## NEDD4-2 interaction partners in a mouse cortical collecting duct cell line: GFP-tagged NEDD4-2 pull-down versus GFP alone

NEDD4-2 (gene Nedd4l) is a HECT-type E3 ubiquitin ligase whose WW domains bind PY motifs (PPxY or LPxY) in membrane proteins, such as the epithelial sodium channel, and mark them for degradation. Mouse mCCD-N21 kidney cortical collecting duct cells were transfected with the short isoform of NEDD4-2 fused to GFP, or with GFP alone. Before lysis, both sets of cells were treated for 4 hours with MG132 and chloroquine to block proteasomal and lysosomal degradation, so that substrates would be preserved. GFP-tagged proteins were captured on GFP-Trap beads, and co-purifying proteins were compared between the two pull-downs.

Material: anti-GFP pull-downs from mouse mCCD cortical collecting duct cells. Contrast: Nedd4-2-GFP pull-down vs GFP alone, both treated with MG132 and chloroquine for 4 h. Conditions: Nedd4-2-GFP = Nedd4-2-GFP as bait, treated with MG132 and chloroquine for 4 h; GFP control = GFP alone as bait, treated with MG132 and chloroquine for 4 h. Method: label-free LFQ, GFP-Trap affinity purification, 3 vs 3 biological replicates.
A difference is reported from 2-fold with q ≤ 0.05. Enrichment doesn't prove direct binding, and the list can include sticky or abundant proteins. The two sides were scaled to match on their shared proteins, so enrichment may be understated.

Of 1375 proteins compared, 10 were enriched.

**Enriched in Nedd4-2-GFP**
- Nedd4l  3300x, 3/3 agree
- Plscr1  34x, 3/3 agree

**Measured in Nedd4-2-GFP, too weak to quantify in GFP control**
- Prrg4  3/3 replicates
- Ggcx  3/3 replicates
- Ndfip1  3/3 replicates
- Ndfip2  3/3 replicates
- Tmem171  3/3 replicates
- Prrg1  3/3 replicates
- Dgcr2  3/3 replicates
- Pmepa1  3/3 replicates

The bait itself is by far the most enriched protein. Phospholipid scramblase 1 follows it, and most of the other proteins enriched with NEDD4-2 are membrane proteins known to carry PY motifs: the NEDD4 family adaptors NDFIP1 and NDFIP2, the proline-rich Gla proteins PRRG1 and PRRG4, and TMEPAI (Pmepa1). The bait was overexpressed, and degradation was blocked in both pull-downs, so these are candidate interactors and substrates rather than measures of endogenous protein levels.